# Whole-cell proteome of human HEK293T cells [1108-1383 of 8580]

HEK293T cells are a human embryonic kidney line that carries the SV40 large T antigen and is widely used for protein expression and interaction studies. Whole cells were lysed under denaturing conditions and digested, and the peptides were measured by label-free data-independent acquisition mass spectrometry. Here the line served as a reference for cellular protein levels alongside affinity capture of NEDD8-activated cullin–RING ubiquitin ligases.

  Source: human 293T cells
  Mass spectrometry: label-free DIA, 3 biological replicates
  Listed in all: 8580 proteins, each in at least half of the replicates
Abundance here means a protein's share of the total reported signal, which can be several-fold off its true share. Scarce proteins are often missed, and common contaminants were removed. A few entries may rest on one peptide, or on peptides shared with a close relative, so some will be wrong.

PUF60 (Poly(U)-binding-splicing factor PUF60): 0.016%; ARPC3 (Actin-related protein 2/3 complex subunit 3): 0.016%; RRP1B (Ribosomal RNA processing protein 1 homolog B): 0.016%; ACTR2 (Actin-related protein 2): 0.016%; UFD1 (Ubiquitin recognition factor in ER-associated degradation protein 1): 0.016%; ATP5MG (ATP synthase F(0) complex subunit g, mitochondrial): 0.016%; PWP1 (Periodic tryptophan protein 1 homolog): 0.016%; UBTF (Nucleolar transcription factor 1): 0.016%; POLR1C (DNA-directed RNA polymerases I and III subunit RPAC1): 0.016%; RHOA (Transforming protein RhoA): 0.016%; MCTS1 (Malignant T-cell-amplified sequence 1): 0.016%; PDCD11 (Protein RRP5 homolog): 0.016%; ATP5ME (ATP synthase F(0) complex subunit e, mitochondrial): 0.016%; NDUFS3 (NADH dehydrogenase [ubiquinone] iron-sulfur protein 3, mitochondrial): 0.016%; SUPT6H (Transcription elongation factor SPT6): 0.016%; CNN2 (Calponin-2): 0.016%; HLA-C (HLA class I histocompatibility antigen, C alpha chain): 0.016%; LRRC40 (Leucine-rich repeat-containing protein 40): 0.016%; PRPSAP2 (Phosphoribosyl pyrophosphate synthase-associated protein 2): 0.016%; EDC4 (Enhancer of mRNA-decapping protein 4): 0.016%; LRPAP1 (Alpha-2-macroglobulin receptor-associated protein): 0.016%.
MRPS27 (Small ribosomal subunit protein mS27): 0.016%; CNOT1 (CCR4-NOT transcription complex subunit 1): 0.016%; LETM1 (Mitochondrial proton/calcium exchanger protein): 0.016%; CLPTM1 (Putative lipid scramblase CLPTM1): 0.016%; LYPLA1 (Acyl-protein thioesterase 1): 0.016%; BZW1 (eIF5-mimic protein 2): 0.016%; RTN4 (Reticulon-4): 0.016%; CARM1 (Histone-arginine methyltransferase CARM1): 0.016%; TMED10 (Transmembrane emp24 domain-containing protein 10): 0.016%; FAM162A (Protein FAM162A): 0.016%; ARL3 (ADP-ribosylation factor-like protein 3): 0.016%; NSUN2 (RNA cytosine C(5)-methyltransferase NSUN2): 0.016%; PRPF3 (U4/U6 small nuclear ribonucleoprotein Prp3): 0.015%; KIF5A (Kinesin heavy chain isoform 5A): 0.015%; DFFA (DNA fragmentation factor subunit alpha): 0.015%; DTYMK (Thymidylate kinase): 0.015%; NHERF1 (Na(+)/H(+) exchange regulatory cofactor NHE-RF1): 0.015%; EMC6 (ER membrane protein complex subunit 6): 0.015%; ABCD3 (ATP-binding cassette sub-family D member 3): 0.015%; TUBB2B (Tubulin beta-2B chain): 0.015%; SPCS3 (Signal peptidase complex subunit 3): 0.015%.
MAPRE2 (Microtubule-associated protein RP/EB family member 2): 0.015%; CDC5L (Cell division cycle 5-like protein): 0.015%; KIF21B (Kinesin-like protein KIF21B): 0.015%; NOP58 (Nucleolar protein 58): 0.015%; CORO1B (Coronin-1B): 0.015%; SEC61G (Protein transport protein Sec61 subunit gamma): 0.015%; ADSL (Adenylosuccinate lyase): 0.015%; UCK2 (Uridine-cytidine kinase 2): 0.015%; GAPDHS (Glyceraldehyde-3-phosphate dehydrogenase, testis-specific): 0.015%; RPRD1B (Regulation of nuclear pre-mRNA domain-containing protein 1B): 0.015%; IQGAP1 (Ras GTPase-activating-like protein IQGAP1): 0.015%; NECAP2 (Adaptin ear-binding coat-associated protein 2): 0.015%; NTPCR (Cancer-related nucleoside-triphosphatase): 0.015%; VPS29 (Vacuolar protein sorting-associated protein 29): 0.015%; PCK2 (Phosphoenolpyruvate carboxykinase [GTP], mitochondrial): 0.015%; EIF4G2 (Eukaryotic translation initiation factor 4 gamma 2): 0.015%; ATP5MK (ATP synthase F(0) complex subunit k, mitochondrial): 0.015%; CUL3 (Cullin-3): 0.015%; NFS1 (Cysteine desulfurase): 0.015%; MYH14 (Myosin-14): 0.015%; TIMM8A (Mitochondrial import inner membrane translocase subunit Tim8 A): 0.015%.
S100A10 (Protein S100-A10): 0.015%; DYNC1I2 (Cytoplasmic dynein 1 intermediate chain 2): 0.015%; LUC7L3 (Luc7-like protein 3): 0.015%; RCN1 (Reticulocalbin-1): 0.015%; CKMT1A (Creatine kinase U-type, mitochondrial): 0.015%; SH3GLB1 (Endophilin-B1): 0.015%; SEC11A (Signal peptidase complex catalytic subunit SEC11A): 0.015%; GALK1 (Galactokinase): 0.015%; SPTAN1 (Spectrin alpha chain, non-erythrocytic 1): 0.015%; DENR (Density-regulated protein): 0.015%; NOC2L (Nucleolar complex protein 2 homolog): 0.015%; MAZ (Myc-associated zinc finger protein): 0.015%; GPS1 (COP9 signalosome complex subunit 1): 0.015%; MSH6 (DNA mismatch repair protein Msh6): 0.015%; GSS (Glutathione synthetase): 0.015%; EIF6 (Eukaryotic translation initiation factor 6): 0.015%; USP10 (Ubiquitin carboxyl-terminal hydrolase 10): 0.015%; CLIC4 (Chloride intracellular channel protein 4): 0.015%; SF3B4 (Splicing factor 3B subunit 4): 0.015%; TUBG1 (Tubulin gamma-1 chain): 0.015%; GINS4 (DNA replication complex GINS protein SLD5): 0.015%.
TMEM43 (Transmembrane protein 43): 0.015%; BAG3 (BAG family molecular chaperone regulator 3): 0.015%; RPL36AL (Ribosomal protein eL42-like): 0.015%; NAPA (Alpha-soluble NSF attachment protein): 0.015%; ZC3HAV1 (Zinc finger CCCH-type antiviral protein 1): 0.015%; CHCHD3 (MICOS complex subunit MIC19): 0.015%; PFKM (ATP-dependent 6-phosphofructokinase, muscle type): 0.015%; LAMTOR5 (Ragulator complex protein LAMTOR5): 0.015%; FAF2 (FAS-associated factor 2): 0.015%; MRPL45 (Large ribosomal subunit protein mL45): 0.014%; TFAM (Transcription factor A, mitochondrial): 0.014%; GCLM (Glutamate--cysteine ligase regulatory subunit): 0.014%; MOGS (Mannosyl-oligosaccharide glucosidase): 0.014%; CTTN (Src substrate cortactin): 0.014%; GNL3 (Guanine nucleotide-binding protein-like 3): 0.014%; SUCLG1 (Succinate--CoA ligase [ADP/GDP-forming] subunit alpha, mitochondrial): 0.014%; IGF2BP1 (Insulin-like growth factor 2 mRNA-binding protein 1): 0.014%; ANXA6 (Annexin A6): 0.014%; CDC123 (Translation initiation factor eIF2 assembly protein): 0.014%; RANBP2 (E3 SUMO-protein ligase RanBP2): 0.014%; IK (Protein Red): 0.014%.
PPP1CB (Serine/threonine-protein phosphatase PP1-beta catalytic subunit): 0.014%; CDC34 (Ubiquitin-conjugating enzyme E2 R1): 0.014%; RBM12 (RNA-binding protein 12): 0.014%; PRRC2B (Protein PRRC2B): 0.014%; METAP1 (Methionine aminopeptidase 1): 0.014%; HSPB1 (Heat shock protein beta-1): 0.014%; NELFA (Negative elongation factor A): 0.014%; PGM1 (Phosphoglucomutase-1): 0.014%; PSMD4 (26S proteasome non-ATPase regulatory subunit 4): 0.014%; NANS (N-acetylneuraminate-9-phosphate synthase): 0.014%; TUFT1 (Tuftelin): 0.014%; TIMM50 (Mitochondrial import inner membrane translocase subunit TIM50): 0.014%; A0A096LPI6 (Utp12 domain-containing protein): 0.014%; NAA10 (N-alpha-acetyltransferase 10): 0.014%; IPO4 (Importin-4): 0.014%; PPA2 (Inorganic pyrophosphatase 2, mitochondrial): 0.014%; POLDIP2 (Polymerase delta-interacting protein 2): 0.014%; WDR33 (pre-mRNA 3' end processing protein WDR33): 0.014%; LMAN1 (Protein ERGIC-53): 0.014%; PDCD6 (Programmed cell death protein 6): 0.014%; PPP5C (Serine/threonine-protein phosphatase 5): 0.014%.
TRIR (Telomerase RNA component interacting RNase): 0.014%; MAP2K2 (Dual specificity mitogen-activated protein kinase kinase 2): 0.014%; UMPS (Uridine 5'-monophosphate synthase): 0.014%; MYG1 (MYG1 exonuclease): 0.014%; NKRF (NF-kappa-B-repressing factor): 0.014%; COPS4 (COP9 signalosome complex subunit 4): 0.014%; PFDN6 (Prefoldin subunit 6): 0.014%; FDPS (Farnesyl pyrophosphate synthase): 0.014%; GNB4 (Guanine nucleotide-binding protein subunit beta-4): 0.014%; WDR1 (WD repeat-containing protein 1): 0.014%; MPI (Mannose-6-phosphate isomerase): 0.014%; SMC3 (Structural maintenance of chromosomes protein 3): 0.014%; UPF3B (Regulator of nonsense transcripts 3B): 0.014%; SRPRB (Signal recognition particle receptor subunit beta): 0.014%; TIA1 (Cytotoxic granule associated RNA binding protein TIA1): 0.014%; NEFL (Neurofilament light polypeptide): 0.014%; PPP2R2A (Serine/threonine-protein phosphatase 2A 55 kDa regulatory subunit B alpha isoform): 0.014%; PGP (Glycerol-3-phosphate phosphatase): 0.014%; ACAT2 (Acetyl-CoA acetyltransferase, cytosolic): 0.014%; DDX46 (Probable ATP-dependent RNA helicase DDX46): 0.014%; ADISSP (Adipose-secreted signaling protein): 0.014%.
CHERP (Calcium homeostasis endoplasmic reticulum protein): 0.014%; CCDC47 (PAT complex subunit CCDC47): 0.014%; RBM17 (Splicing factor 45): 0.014%; G6PD (Glucose-6-phosphate 1-dehydrogenase): 0.014%; KPNA6 (Importin subunit alpha-7): 0.014%; ATP5F1D (ATP synthase F(1) complex subunit delta, mitochondrial): 0.014%; NDUFAF4 (NADH dehydrogenase [ubiquinone] 1 alpha subcomplex assembly factor 4): 0.014%; TTC1 (Tetratricopeptide repeat protein 1): 0.014%; MRPL53 (Large ribosomal subunit protein mL53): 0.014%; IFT27 (Intraflagellar transport protein 27 homolog): 0.014%; SLC7A5 (Large neutral amino acids transporter small subunit 1): 0.014%; LSM14A (Protein LSM14 homolog A): 0.014%; VPS18 (Vacuolar protein sorting-associated protein 18 homolog): 0.014%; ARL6IP1 (ADP-ribosylation factor-like protein 6-interacting protein 1): 0.014%; RTN3 (Reticulon-3): 0.014%; NUP54 (Nucleoporin p54): 0.014%; OXA1L (Mitochondrial inner membrane protein OXA1L): 0.014%; SUOX (Sulfite oxidase, mitochondrial): 0.014%; MTREX (Exosome RNA helicase MTR4): 0.014%; ACTL6A (Actin-like protein 6A): 0.014%; HAX1 (HCLS1-associated protein X-1): 0.014%.
PYCR1 (Pyrroline-5-carboxylate reductase 1, mitochondrial): 0.014%; SYPL1 (Synaptophysin-like protein 1): 0.014%; IGF2BP3 (Insulin-like growth factor 2 mRNA-binding protein 3): 0.014%; SPCS1 (Microsomal signal peptidase 12 kDa subunit): 0.014%; NDUFA8 (NADH dehydrogenase [ubiquinone] 1 alpha subcomplex subunit 8): 0.014%; BCAP31 (B-cell receptor-associated protein 31): 0.014%; MDN1 (Midasin): 0.014%; C1orf122 (Uncharacterized protein C1orf122): 0.014%; ANKS1B (Ankyrin repeat and sterile alpha motif domain-containing protein 1B): 0.014%; TFG (Protein TFG): 0.013%; PRPF4 (U4/U6 small nuclear ribonucleoprotein Prp4): 0.013%; PMPCA (Mitochondrial-processing peptidase subunit alpha): 0.013%; SRP72 (Signal recognition particle subunit SRP72): 0.013%; PTPA (Serine/threonine-protein phosphatase 2A activator): 0.013%; ADI1 (Acireductone dioxygenase): 0.013%; VARS1 (Valine--tRNA ligase): 0.013%; SLC25A11 (Mitochondrial 2-oxoglutarate/malate carrier protein): 0.013%; PRPS2 (Ribose-phosphate pyrophosphokinase 2): 0.013%; HARS2 (Histidine--tRNA ligase, mitochondrial): 0.013%; GNAI1 (Guanine nucleotide-binding protein G(i) subunit alpha-1): 0.013%; GRHPR (Glyoxylate reductase/hydroxypyruvate reductase): 0.013%.
CNP (2',3'-cyclic-nucleotide 3'-phosphodiesterase): 0.013%; MSI2 (RNA-binding protein Musashi homolog 2): 0.013%; CYFIP1 (Cytoplasmic FMR1-interacting protein 1): 0.013%; PPP1R8 (Nuclear inhibitor of protein phosphatase 1): 0.013%; SUPT4H1 (Transcription elongation factor SPT4): 0.013%; ATP6AP2 (Renin receptor): 0.013%; UBE2O ((E3-independent) E2 ubiquitin-conjugating enzyme): 0.013%; SON (Protein SON): 0.013%; PYCR2 (Pyrroline-5-carboxylate reductase 2): 0.013%; POLRMT (DNA-directed RNA polymerase, mitochondrial): 0.013%; APBA2 (Amyloid-beta A4 precursor protein-binding family A member 2): 0.013%; SEC13 (Protein SEC13 homolog): 0.013%; RAC2 (Ras-related C3 botulinum toxin substrate 2): 0.013%; GDI1 (Rab GDP dissociation inhibitor alpha): 0.013%; ARPC5 (Actin-related protein 2/3 complex subunit 5): 0.013%; NUP133 (Nuclear pore complex protein Nup133): 0.013%; CSNK2A2 (Casein kinase II subunit alpha'): 0.013%; COX7A2 (Cytochrome c oxidase subunit 7A2, mitochondrial): 0.013%; SRRM1 (Serine/arginine repetitive matrix protein 1): 0.013%; RPL37A (Large ribosomal subunit protein eL43): 0.013%; GABARAPL2 (Gamma-aminobutyric acid receptor-associated protein-like 2): 0.013%.
AP1M1 (AP-1 complex subunit mu-1): 0.013%; USP9X (Ubiquitin carboxyl-terminal hydrolase 9X): 0.013%; RAB14 (Ras-related protein Rab-14): 0.013%; NIN (Ninein): 0.013%; GSTM2 (Glutathione S-transferase Mu 2): 0.013%; DNAJC9 (DnaJ homolog subfamily C member 9): 0.013%; CNDP2 (Cytosolic non-specific dipeptidase): 0.013%; VPS35 (Vacuolar protein sorting-associated protein 35): 0.013%; PNPT1 (Polyribonucleotide nucleotidyltransferase 1, mitochondrial): 0.013%; EIF4EBP1 (Eukaryotic translation initiation factor 4E-binding protein 1): 0.013%; DCTN1 (Dynactin subunit 1): 0.013%; NUP205 (Nuclear pore complex protein Nup205): 0.013%; CLTB (Clathrin light chain B): 0.013%; CDK11B (Cyclin-dependent kinase 11B): 0.013%; COPZ1 (Coatomer subunit zeta-1): 0.013%; RAB11FIP1 (Rab11 family-interacting protein 1): 0.013%; NUP160 (Nuclear pore complex protein Nup160): 0.013%; AP2S1 (AP-2 complex subunit sigma): 0.013%; NIBAN2 (Protein Niban 2): 0.013%; TRAPPC4 (Trafficking protein particle complex subunit 4): 0.013%; FTSJ3 (pre-rRNA 2'-O-ribose RNA methyltransferase FTSJ3): 0.013%.
DNAAF5 (Dynein axonemal assembly factor 5): 0.013%; IMPA1 (Inositol monophosphatase 1): 0.013%; PBDC1 (Protein PBDC1): 0.013%; RPF2 (Ribosome production factor 2 homolog): 0.013%; ARPC5L (Actin-related protein 2/3 complex subunit 5-like protein): 0.013%; SNAP29 (Synaptosomal-associated protein 29): 0.013%; GTF3C5 (General transcription factor 3C polypeptide 5): 0.013%; HSD17B12 (Very-long-chain 3-oxoacyl-CoA reductase): 0.013%; MAT2B (Methionine adenosyltransferase 2 subunit beta): 0.013%; C8orf33 (UPF0488 protein C8orf33): 0.013%; TOMM7 (Mitochondrial import receptor subunit TOM7 homolog): 0.013%; NCAPD2 (Condensin complex subunit 1): 0.013%; SF1 (Splicing factor 1): 0.013%; NCBP1 (Nuclear cap-binding protein subunit 1): 0.013%; VTA1 (Vacuolar protein sorting-associated protein VTA1 homolog): 0.013%; COPS7B (COP9 signalosome complex subunit 7b): 0.013%; BLMH (Bleomycin hydrolase): 0.013%; SF3B5 (Splicing factor 3B subunit 5): 0.013%; SNW1 (SNW domain-containing protein 1): 0.013%; CORO7 (Coronin-7): 0.013%; TRAPPC3 (Trafficking protein particle complex subunit 3): 0.013%.
COPG2 (Coatomer subunit gamma-2): 0.013%; NDUFS1 (NADH-ubiquinone oxidoreductase 75 kDa subunit, mitochondrial): 0.013%; TFDP1 (Transcription factor Dp-1): 0.013%; SMS (Spermine synthase): 0.013%; VAT1 (Synaptic vesicle membrane protein VAT-1 homolog): 0.013%; SLC19A1 (Reduced folate transporter): 0.013%; DDI2 (Protein DDI1 homolog 2): 0.013%; CBX1 (Chromobox protein homolog 1): 0.013%; PLIN3 (Perilipin-3): 0.013%; CHAF1B (Chromatin assembly factor 1 subunit B): 0.013%; PSMB3 (Proteasome subunit beta type-3): 0.013%; RAVER1 (Ribonucleoprotein PTB-binding 1): 0.013%; SP100 (Nuclear autoantigen Sp-100): 0.013%; TIMM8B (Mitochondrial import inner membrane translocase subunit Tim8 B): 0.013%; ADK (Adenosine kinase): 0.013%; MMAB (Corrinoid adenosyltransferase MMAB): 0.013%; ATP6V1F (V-type proton ATPase subunit F): 0.013%; TSNAX (Translin-associated protein X): 0.013%; OXSR1 (Serine/threonine-protein kinase OSR1): 0.013%; RAD50 (DNA repair protein RAD50): 0.013%; USP1 (Ubiquitin carboxyl-terminal hydrolase 1): 0.013%.
TXLNA (Alpha-taxilin): 0.013%; MAD2L1 (Mitotic spindle assembly checkpoint protein MAD2A): 0.012%; TBC1D7 (TBC1 domain family member 7): 0.012%.